# Alcohol dehydrogenase 1 (ADH1), Zea mays

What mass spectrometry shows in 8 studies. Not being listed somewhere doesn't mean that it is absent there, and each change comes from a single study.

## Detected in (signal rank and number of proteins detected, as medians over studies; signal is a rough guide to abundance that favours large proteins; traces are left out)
* root (Zea mays with Herbaspirillum seropedicae)	#19 of 1000 (1 study)
* callus	#46 of 1400 (1 study)
* root	#61 of 2200 (3 studies, 31 to 140)
* embryo	#180 of 1700 (1 study)
* leaf	#330 of 1500 (1 study)

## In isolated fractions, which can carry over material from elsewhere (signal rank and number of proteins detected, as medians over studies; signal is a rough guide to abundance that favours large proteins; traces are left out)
* root apoplast, apoplastic fluid	#140 of 1200 (1 study)

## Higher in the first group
* callus induced in culture from immature zygotic embryos of maize Tuxpeño VS-535 vs immature zygotic embryos of maize Tuxpeño VS-535; callus induced from immature embryo (one month) vs immature embryo: 2.6× (n=3)
* mature zygotic embryos of maize Tuxpeño VS-535 vs immature zygotic embryos of maize Tuxpeño VS-535; mature embryo vs immature embryo: 2.4× (n=3)
* RuBisCO-depleted leaf extracts of maize inbred B73; drought (10 days) vs well-watered, in inbred B73: 4.8× (n=3)
* leaves of popcorn maize seedlings of the osmotic-tolerant inbred line 1824-2; PEG osmotic stress vs control in tolerant line: 2.3× (n=3)
* leaves of popcorn maize seedlings of the osmotic-sensitive inbred line 1877-3; PEG osmotic stress vs control in sensitive line: 3× (n=3)
* roots of greenhouse-grown maize plants inoculated with Andropogon virginicus soil rhizobiota; drought (40% field capacity) vs ambient moisture (80% field capacity), both with autoclaved inoculum: 1.5× (n=3)